Mus musculus Efnb1 (Ephrin-B1) [P52795]

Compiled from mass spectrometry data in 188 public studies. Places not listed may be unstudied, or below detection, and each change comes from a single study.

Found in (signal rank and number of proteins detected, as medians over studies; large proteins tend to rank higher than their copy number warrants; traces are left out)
- embryonic cerebral cortex  no. 760 of 6200 (2 studies, 610 to 920)
- urine  no. 540 of 1300 (2 studies, 380 to 710)
- colon epithelium (Mus musculus with Citrobacter rodentium)  no. 1300 of 6300 (1 study)
- cortical cultures  no. 630 of 1100 (1 study)
- intestinal epithelial cells  no. 1800 of 7300 (1 study)
- colon epithelial cells  no. 1800 of 6800 (3 studies, 1400 to 3000)
- cerebrospinal fluid  no. 960 of 1900 (3 studies, 730 to 1200)
- neocortex  no. 1600 of 5100 (1 study)
- cultured hippocampal neurons  no. 1500 of 4400 (1 study)
- glomeruli  no. 2300 of 9700 (1 study)
- small intestine epithelium  no. 1500 of 4200 (2 studies, 1000 to 2000)
- liver endothelial cells  no. 1500 of 4100 (1 study)
- intestinal crypts  no. 1500 of 3800 (2 studies, 1300 to 1600)
- podocytes  no. 1800 of 5500 (2 studies, 960 to 2600)
- colon (Mus musculus with Citrobacter rodentium)  no. 1700 of 4700 (1 study)
- glomerulus  no. 1600 of 4200 (5 studies, 450 to 2300)
- embryo head  no. 2400 of 7400 (1 study)
- sciatic nerve  no. 2200 of 6400 (5 studies, 1900 to 2600)
- lung  no. 2100 of 5700 (17 studies, middle half 1600 to 2500)
- brown adipose tissue  no. 2300 of 5300 (6 studies, 1900 to 2700)
- retina  no. 2300 of 5300 (6 studies, 1000 to 3800)
- adipose tissue  no. 2600 of 6500 (1 study)
- calvarial osteoblasts  no. 2300 of 4800 (1 study)
- intestine  no. 2500 of 6000 (4 studies, 1400 to 3600)
- cortical neurons  no. 2600 of 6500 (4 studies, 2300 to 4400)
- liver sinusoidal endothelial cells  no. 2700 of 6500 (1 study)
- MEF cells  no. 2500 of 5100 (1 study)
- small intestine  no. 2700 of 6000 (2 studies, 2600 to 2900)
- skin fibroblasts  no. 2600 of 5400 (1 study)
- GT1-7 cells  no. 2400 of 4200 (1 study)
- visceral adipose tissue  no. 3400 of 8700 (1 study)
- Hepa 1-6 cells  no. 2900 of 6100 (2 studies, 540 to 5200)
- hippocampal neurons  no. 3300 of 8000 (1 study)
- corpus callosum  no. 2500 of 4500 (1 study)
- subcutaneous adipose tissue  no. 3500 of 8700 (1 study)
- hepatoma cells  no. 3500 of 8600 (1 study)
- dorsal root ganglion  no. 3400 of 7900 (3 studies, 3200 to 4300)
- glomerular endothelial cells  no. 2400 of 4000 (1 study)
- ovary  no. 3400 of 7900 (1 study)
- neural retina  no. 3100 of 6200 (2 studies, 3000 to 3300)
- lung fibroblasts  no. 3400 of 7100 (1 study)
- distal colon  no. 3100 of 6000 (1 study)
- large intestine  no. 3500 of 7300 (1 study)
- ileum  no. 3200 of 6100 (1 study)
- dentate gyrus  no. 2800 of 4700 (1 study)
- cardiac outflow tract  no. 3300 of 6200 (1 study)
- hypothalamus  no. 3500 of 7100 (3 studies, 3000 to 4000)
- spinal cord  no. 3500 of 6900 (1 study)
- prefrontal cortex  no. 3400 of 6300 (2 studies, 2900 to 3800)
- kidney  no. 3700 of 7700 (6 studies, 3100 to 5800)
- epididymal white adipose tissue  no. 3300 of 6200 (3 studies, 2800 to 4000)
- cecum  no. 2800 of 4200 (1 study)
- heart left ventricle  no. 3100 of 5000 (1 study)
- primary neurons  no. 4100 of 9200 (1 study)
- proximal colon  no. 3300 of 5900 (1 study)
- gonadal white adipocytes  no. 3800 of 7600 (1 study)
- E0771 cells  no. 3400 of 6000 (1 study)
- cortex  no. 3600 of 6700 (1 study)
- colon  no. 4200 of 8800 (3 studies, 2800 to 4700)
- embryonic fibroblasts  no. 4000 of 8000 (6 studies, 2500 to 5100)
- jejunum  no. 3900 of 7600 (2 studies, 2500 to 5300)
- head  no. 3400 of 5800 (1 study)
- heart  no. 3300 of 5200 (4 studies, 2700 to 4800)
- brain  no. 4100 of 7400 (11 studies, middle half 3400 to 5300)
- liver  no. 3900 of 6800 (14 studies, middle half 3700 to 4500)
- striatum  no. 4100 of 7200 (4 studies, 2900 to 4500)
- nucleus accumbens  no. 3600 of 5400 (1 study)
- muscle stem cells  no. 4100 of 6900 (1 study)
- hippocampus  no. 4100 of 6800 (7 studies, 3500 to 5100)
- anterior presomitic mesoderm  no. 4300 of 7500 (1 study)
- pancreatic islets  no. 4600 of 8500 (2 studies)
- paw skin  no. 4200 of 6900 (2 studies, 3400 to 5100)
- pancreatic cancer cells  no. 4300 of 7100 (1 study)
- cerebral cortex  no. 4200 of 6700 (8 studies, middle half 3500 to 4400)
- skeletal muscle  no. 4200 of 6500 (3 studies, 3100 to 4600)
- neural progenitor cells  no. 4200 of 6300 (1 study)
- somites  no. 4700 of 7500 (1 study)
- tenocytes  no. 4300 of 6200 (1 study)
- gonadal adipose tissue  no. 4400 of 6400 (1 study)
- fibroblasts  no. 5000 of 7900 (1 study)
- testis  no. 5200 of 8600 (3 studies, 3800 to 6000)
- mammary xenograft tumor (Homo sapiens with Mus musculus)  no. 5200 of 8300 (1 study)
- ML-1 cells  no. 4800 of 7000 (1 study)
- brain endothelial cells  no. 5000 of 7200 (1 study)
- posterior presomitic mesoderm  no. 5100 of 7400 (1 study)
- kidney glomerulus  no. 5700 of 8800 (1 study)
- stomach  no. 5600 of 8000 (2 studies, 5300 to 5800)

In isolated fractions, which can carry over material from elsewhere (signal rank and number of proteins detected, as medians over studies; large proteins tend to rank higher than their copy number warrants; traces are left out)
- TKE2 cells, extracellular vesicles  no. 120 of 1200 (1 study)
- frontal cortex, synaptosomes  no. 250 of 3000 (1 study)
- pancreatic cancer cells, cell surface  no. 170 of 590 (1 study)
- 8661 pancreatic cancer cells, culture medium  no. 380 of 2600 (1 study)
- neocortex, polysomes  no. 420 of 2000 (1 study)
- E0771 LM2 cells, plasma membrane  no. 690 of 3300 (1 study)
- neocortex, 80S ribosomes  no. 610 of 2200 (1 study)
- retina, membranes  no. 1100 of 4200 (1 study)

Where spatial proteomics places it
- plasma membrane  cortical neurons, E14TG2a cells

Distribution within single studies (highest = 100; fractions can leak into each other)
- podocytes 100, glomerular endothelial cells 18, mesangial cells 15
- sciatic nerve 100, dorsal root ganglion 53, paw skin 48, dorsal spinal cord 14
- frontal cortex 100, olfactory bulb 96, septum 82, hippocampus 81, down to cerebellum 37
- fractions of 4T1 cells: small extracellular vesicles 100, 2800 g pellet 20, motile vesicles 18, large extracellular vesicles 16, down to blebbisomes 12

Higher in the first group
- voluntary wheel running vs sedentary, female mice at ZT4, in biceps femoris muscle of young mice: 2.5x (n=3)
- mTOR inhibitor (5 days) vs normal E4.5, in single pre-implantation mouse embryos: 2.3x (n=4)
- 96 h vs 0 h, in mouse embryonic stem cell-derived gastruloids: quantified only in 96 h (n=3)
- 120 h vs 0 h, in mouse embryonic stem cell-derived gastruloids: quantified only in 120 h (n=3)
- 72 h vs 0 h, in mouse embryonic stem cell-derived gastruloids: quantified only in 72 h (n=3)
- differentiated enterocyte-like state (Wnt inhibition with IWP-2) vs crypt-like state (Wnt stimulation with CHIR99021), in mini-gut organoids grown from mouse Lgr5+ intestinal stem cells in Matrigel: 1.5x (n=3)
- differentiated (Wnt inhibition, IWP-2) vs crypt-like (Wnt stimulation, CHIR99021), in mini-gut organoids grown in Matrigel from mouse Lgr5+ intestinal stem cells: 1.5x (n=3)
- NPLC0393 vs no NPLC0393, both with CCl4, in liver of male C57BL/6 mice: 1.5x (n=3)
- 4F mini-oocytes (day 21) vs in vivo fully grown oocytes, in oocyte-like cells (mini-oocytes) induced in culture from mouse embryonic stem cells vs fully grown oocytes collected from ovaries of mice: 2.2x (n=3)
- proximal tubule megalin deletion vs Cre-negative control, before cardiac arrest and CPR, in 24 h urine collections from adult LRP2(fl/fl);apoE-Cre mice: 6.8x (n=2)
- miR-29a LNA antagomir vs scrambled LNA, group S, in visual cortex of adult mice: 2.1x (n=4)

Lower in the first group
- trametinib plus nintedanib (3 days) vs untreated, in secreted proteins in concentrated culture supernatant of mouse 9091 pancreatic cancer cells: 1.6x (n=3)
- L-carnitine vs none, both under mTOR inhibitor for 2 days, in single pre-implantation mouse embryos: 2.5x (n=5)
- L-carnitine vs none, both under mTOR inhibitor for 5 days, in single pre-implantation mouse embryos: 2.9x (n=4)
- FOXO inhibitor vs none, both under mTOR inhibitor for 5 days, in single pre-implantation mouse embryos: 2x (n=4)
- day 3 vs day 0 of reprogramming, CYLD-deficient, in mouse embryonic fibroblasts and early iPSC colonies during reprogramming with Yamanaka factors: 1.6x (n=3)
- 4 weeks high-fat diet then 4 weeks chow vs 8 weeks regular chow, in epididymal visceral white adipose tissue of mice: quantified only in chow 8 wk (n=5)
- cyclopiazonic acid (36 h) vs untreated, in cranial motor neurons induced from mouse embryonic stem cells: 1.5x (n=2)
- medium from Atg7 knockout adipocytes vs medium from wild type adipocytes, both on high-fat diet, in medium conditioned for 24 h by gonadal white adipose tissue adipocytes from high-fat-diet-fed mice: 3.1x (n=4)
- 6-AN/Cys@ZIF-8 (24 h) vs untreated, in mouse Hepa1-6 hepatoma cells: 1.7x (n=4)
- 4 weeks vs 1 week of age, in kidney of C57BL/6J mice: 1.6x (n=10)
- anti-THSD7A IgG vs control IgG, in wild-type mice, in isolated glomeruli of mice: 2.4x (n=7)
- Slc6a6 (TauT) knockout vs wild type, in Lin-negative leukemia stem cells sorted from spleens of leukemic mice: 1.8x (n=5)
- CCl4 vs olive oil control, in liver of male C57BL/6 mice: 1.3x (n=3)
- bleomycin-induced fibrosis at day 28 vs healthy day 0, in lung tissue of mice: 1.8x (n=4)
- bleomycin vs saline, in Vcan heterozygous mice, in lung tissue of mice: 3x (n=3)
- bleomycin (21 days) vs PBS, in wild type, in lung of adult C57BL/6J mice: 1.6x (n=3)
- osmotic stress (sucrose 450 mosm/L, 24 h) vs control medium, both mock transfected, in mouse embryonic fibroblast (MEF) cells: 3.2x (n=5)
- osmotic stress (sucrose 450 mosm/L, 24 h) vs control medium, both Bpgm knockdown, in mouse embryonic fibroblast (MEF) cells: 2.7x (n=5)
- BB94 vs DMSO, in conditioned medium of cultured pancreatic cancer cells derived from KPCP mouse tumors: 7.1x (n=3)
- 24 h 2D culture of primary hepatocytes vs whole liver, in primary hepatocytes isolated from liver of adult male C57BL/6NTac mice and 2D-cultured vs liver of adult male C57BL/6NTac mice: 4.8x (n=8)
- Pkp2 conditional knockout vs control, in right ventricle of mice: 1.3x (n=5)
- imiquimod with vehicle gel vs vehicle gel only, in back skin of adult mice: 2.6x (n=6)

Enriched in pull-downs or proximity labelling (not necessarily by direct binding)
- anti-IgLON5 antibody-induced IgLON5 cluster proximity labeling vs control IgG labeling, in primary hippocampal neurons from wild-type neonatal mice cultured to DIV12, biotinylated by antibody-guided proximity labeling: 5.5x (n=4)

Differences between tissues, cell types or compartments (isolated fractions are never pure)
- MoVes vs small EVs, in extracellular vesicles from mouse 4T1 breast cancer cells: 4.9x lower (n=3)
- cerebellum vs frontal cortex, in Mus musculus: 2.7x lower (n=8)
- dorsal spinal cord vs dorsal root ganglia, in Mus musculus: 3.7x lower (n=6)
- lung vs kidney, in Mus musculus: quantified only in lung (n=3)
- lung vs liver, ZT7, in Mus musculus nuclear extract: 5.9x higher (n=3)
- nucleus vs cytosol, in mouse neural stem cells: 1.7x higher (n=4)
- podocytes vs endothelial cells, in Mus musculus: 5.5x higher (n=5)

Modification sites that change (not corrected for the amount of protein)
- S282 phosphorylation (P52795): human ULK1 re-expression vs vector control, both starved in HBSS, in ULK1/ULK2 double knockout mouse embryonic fibroblasts: 3x higher (n=5)
- S286 phosphorylation (P52795): high KCl (56 mM, 5 min) vs low KCl (5.6 mM, 5 min), in cultured hippocampal neurons from mouse embryos (DIV21): 1.5x lower (n=4)
- T283 phosphorylation (P52795): high KCl (56 mM, 5 min) vs low KCl (5.6 mM, 5 min), in cultured hippocampal neurons from mouse embryos (DIV21): 1.6x lower (n=4)